# Proteins of the marine cyanobacterium Synechococcus sp. BL107 in culture

Synechococcus sp. BL107 is a marine picocyanobacterium from a coastal clade adapted to nutrient-richer waters. Cultures were grown under blue light or in darkness, with or without 100 nM or 5 mM glucose added for 24 hours, to test whether these photosynthetic cells take up and use sugar. The cultures were not axenic and contained heterotrophic bacteria, but proteins were identified against the BL107 proteome only. Material from all conditions is combined here.

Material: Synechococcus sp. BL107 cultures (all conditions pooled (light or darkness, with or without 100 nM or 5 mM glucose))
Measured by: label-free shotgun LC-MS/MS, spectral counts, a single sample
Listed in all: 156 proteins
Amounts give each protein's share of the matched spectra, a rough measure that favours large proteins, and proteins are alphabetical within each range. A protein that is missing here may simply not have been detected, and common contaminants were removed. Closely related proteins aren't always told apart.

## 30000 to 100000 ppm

| gene | protein name |
| --- | --- |
| BL107_08906 | C-phycoerythrin class I beta chain |
| BL107_08951 | C-phycoerythrin class II alpha chain |
| BL107_08956 | C-phycoerythrin class II beta chain |
| BL107_15750 | Cysteine synthase |
| cbbL | Ribulose bisphosphate carboxylase large chain |

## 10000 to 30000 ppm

| gene | protein |
| --- | --- |
| BL107_08339 | Flavodoxin |
| BL107_08876 | Phycocyanin, alpha subunit |
| BL107_08881 | Phycocyanin, beta subunit |
| BL107_08911 | C-phycoerythrin class I alpha chain |
| BL107_09001 | Phycobilisome linker polypeptide |
| BL107_10556 | Carboxysome shell peptide, CsoS1 |
| BL107_12955 | Uncharacterized protein |
| BL107_13155 | Thioredoxin peroxidase |
| BL107_13560 | Ribulose-phosphate 3-epimerase |
| BL107_13740 | Glutamine synthetase |
| BL107_14105 | Carotenoid binding protein |
| BL107_14720 | O-acetylhomoserine/O-acetylserine sulfhydrylase |
| BL107_15095 | Phosphoribulokinase |
| BL107_15315 | Ferredoxin--NADP reductase |
| BL107_15455 | Inositol-5-monophosphate dehydrogenase |
| BL107_15460 | Thioredoxin |
| BL107_16745 | Allophycocyanin alpha chain |
| dnaK | Chaperone protein DnaK |
| hemC | Porphobilinogen deaminase |
| ilvD | Dihydroxy-acid dehydratase |
| leuB | 3-isopropylmalate dehydrogenase |
| tal | Transaldolase |

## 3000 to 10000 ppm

| symbol | description |
| --- | --- |
| adk | Adenylate kinase |
| BL107_05054 | Uncharacterized protein |
| BL107_06019 | Uncharacterized protein |
| BL107_06489 | 4-hydroxythreonine-4-phosphate dehydrogenase |
| BL107_07149 | Uncharacterized protein |
| BL107_08344 | Thioredoxin-disulfide reductase |
| BL107_08901 | Uncharacterized protein |
| BL107_08946 | C-phycoerythrin class II gamma chain, linker polypeptide |
| BL107_08976 | Uncharacterized protein |
| BL107_09071 | Possible phycobilisome linker polypeptide |
| BL107_09246 | Putative glycerol kinase |
| BL107_09281 | Delta-aminolevulinic acid dehydratase |
| BL107_09306 | Uncharacterized protein |
| BL107_09711 | Thioredoxin |
| BL107_10566 | Ribulose-bisphosphate carboxylase |
| BL107_11096 | Dihydrolipoyl dehydrogenase |
| BL107_11116 | Putative nickel-containing superoxide dismutase (NISOD) |
| BL107_11121 | Peptidyl-prolyl cis-trans isomerase |
| BL107_11276 | Uncharacterized protein |
| BL107_11376 | Ornithine carbamoyltransferase |
| BL107_11416 | Uncharacterized protein |
| BL107_11441 | Uncharacterized protein |
| BL107_11651 | Uncharacterized protein |
| BL107_11796 |  |
| BL107_13735 | Phycobilisome core component-allophycocyanin beta-18 subunit |
| BL107_14050 | Superoxide dismutase |
| BL107_14060 | RNA-binding region RNP-1 |
| BL107_14245 | Putative redox protein |
| BL107_14280 | Uncharacterized protein |
| BL107_14520 | Uncharacterized protein |
| BL107_15065 | Fructose-bisphosphate aldolase |
| BL107_16150 | Uncharacterized protein |
| BL107_16210 | Histone-like DNA-binding protein |
| BL107_16490 | Ferredoxin (2Fe-2S) |
| BL107_16740 | Anchor polypeptide LCM |
| BL107_16750 | Allophycocyanin, beta subunit |
| BL107_16790 | Nitrogen regulatory protein P-II (GlnB, GlnK) |
| BL107_16950 | Uncharacterized protein |
| BL107_17145 | Uncharacterized protein |
| BL107_17230 | Uncharacterized protein |
| dapA | 4-hydroxy-tetrahydrodipicolinate synthase |
| dapL | LL-diaminopimelate aminotransferase |
| frr | Ribosome-recycling factor |
| glgC | Glucose-1-phosphate adenylyltransferase |
| groL | 60 kDa chaperonin |
| groS | 10 kDa chaperonin |
| ilvC | Ketol-acid reductoisomerase (NADP(+)) |
| ndk | Nucleoside diphosphate kinase |
| psb28 | Photosystem II reaction center Psb28 protein |
| pyrC | Dihydroorotase |
| ribH | 6,7-dimethyl-8-ribityllumazine synthase |
| rpiA | Ribose-5-phosphate isomerase A |
| rplB | 50S ribosomal protein L2 |
| rplC | 50S ribosomal protein L3 |
| rplL | 50S ribosomal protein L7/L12 |
| rplW | 50S ribosomal protein L23 |
| surE | 5'-nucleotidase SurE |
| tsf | Elongation factor Ts |
| tuf | Elongation factor Tu |

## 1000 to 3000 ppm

| gene name | description |
| --- | --- |
| atpA | ATP synthase subunit alpha |
| BL107_04899 | Putative glutathione S-transferase |
| BL107_05064 | Two component transcriptional regulator, winged helix family protein |
| BL107_05414 | Enoyl-[acyl-carrier-protein] reductase |
| BL107_05724 | Uncharacterized protein |
| BL107_05849 | Transketolase |
| BL107_05909 | Pyruvate kinase |
| BL107_05934 | Predicted pyridoxal phosphate-dependent enzyme apparently |
| BL107_06054 | Single-stranded DNA-binding protein |
| BL107_06514 | Glyceraldehyde-3-phosphate dehydrogenase |
| BL107_07799 | Two component transcriptional regulator, LuxR family protein |
| BL107_07984 | Thymidylate synthase complementing protein ThyX |
| BL107_08359 | Uncharacterized protein |
| BL107_08374 | PKHD-type hydroxylase BL107_08374 |
| BL107_08384 | Possible porin |
| BL107_08766 | Anthranilate synthase |
| BL107_09091 | 30S ribosomal protein S1 |
| BL107_09461 | Uncharacterized protein |
| BL107_10187 | Inorganic diphosphatase |
| BL107_10866 | Uncharacterized protein |
| BL107_11291 | Uncharacterized protein |
| BL107_11641 | Glutaredoxin |
| BL107_12056 | Acid phosphatase |
| BL107_12096 | Uncharacterized protein |
| BL107_12455 | NUDIX family protein |
| BL107_13555 | D-fructose 1,6-bisphosphatase class 2/sedoheptulose 1,7-bisphosphatase |
| BL107_14250 | Uncharacterized protein |
| BL107_14375 | Uncharacterized protein |
| BL107_14600 | YjgF-like protein |
| BL107_14715 | Uncharacterized protein |
| BL107_14850 | Uncharacterized protein |
| BL107_15290 | Uncharacterized protein |
| BL107_15720 | Peptidyl-prolyl cis-trans isomerase |
| BL107_15760 | Dihydrolipoamide acetyltransferase component of pyruvate dehydrogenase complex |
| BL107_15765 | Uncharacterized protein |
| fusA | Elongation factor G |
| glgB | 1,4-alpha-glucan branching enzyme GlgB |
| ispD | 2-C-methyl-D-erythritol 4-phosphate cytidylyltransferase |
| leuS | Leucine--tRNA ligase |
| nusG | Transcription termination/antitermination protein NusG |
| pebA | 15,16-dihydrobiliverdin:ferredoxin oxidoreductase |
| pgi | Glucose-6-phosphate isomerase |
| ppa | Inorganic pyrophosphatase |
| psbU | Photosystem II 12 kDa extrinsic protein |
| pyrB | Aspartate carbamoyltransferase |
| rplD | 50S ribosomal protein L4 |
| rplJ | 50S ribosomal protein L10 |
| rplM | 50S ribosomal protein L13 |
| rplN | 50S ribosomal protein L14 |
| rplX | 50S ribosomal protein L24 |
| rpoB | DNA-directed RNA polymerase subunit beta |
| rpoC1 | DNA-directed RNA polymerase subunit gamma |
| rpoC2 | DNA-directed RNA polymerase subunit beta' |
| rpsG | 30S ribosomal protein S7 |
| thf1 | Protein Thf1 |
| ubiX | Flavin prenyltransferase UbiX |

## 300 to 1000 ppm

| symbol | protein name |
| --- | --- |
| aroA | 3-phosphoshikimate 1-carboxyvinyltransferase |
| BL107_06494 | Biotin carboxyl carrier protein of acetyl-CoA carboxylase |
| BL107_07694 | Uncharacterized protein |
| BL107_08129 | Photosystem II manganese-stabilizing polypeptide |
| BL107_10571 | Putative carboxysome structural peptide CsoS2 |
| BL107_11151 | Uncharacterized protein |
| BL107_13595 | GTP-binding protein TypA |
| BL107_17205 | Phycobilisome rod-core linker polypeptide cpcG |
| hisB | Imidazoleglycerol-phosphate dehydratase |
| nusA | Transcription termination/antitermination protein NusA |
| purA | Adenylosuccinate synthetase |
| rpmB | 50S ribosomal protein L28 |
| rpsQ | 30S ribosomal protein S17 |
| topA | DNA topoisomerase 1 |

Light-harvesting phycobilisome proteins lead the list, with class I and class II phycoerythrin chains, phycocyanin, allophycocyanin and a linker, as expected for a phycoerythrin-rich marine Synechococcus. The RuBisCO large chain, phosphoribulokinase and the carboxysome shell protein CsoS1 reflect active carbon fixation. Values are each protein's share of the spectra counted in the pooled material, not absolute amounts. Only a modest number of proteins is covered, so this is a view of the most abundant part of the proteome.